N-Acetylcytidine

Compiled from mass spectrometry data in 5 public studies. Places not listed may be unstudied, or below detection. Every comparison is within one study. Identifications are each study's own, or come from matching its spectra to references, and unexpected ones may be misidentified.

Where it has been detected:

blood serum (Homo sapiens)  1 study
urine (Homo sapiens)  1 study
blood plasma (Mus musculus)  1 study
cecal contents (Mus musculus)  1 study
cecal contents (Mus musculus with Eggerthella lenta)  1 study
large intestine contents (Mus musculus)  1 study
large intestine contents (Mus musculus with Eggerthella lenta)  1 study
small intestine contents (Mus musculus)  1 study
small intestine contents (Mus musculus with Eggerthella lenta)  1 study
blood serum (Rattus norvegicus)  1 study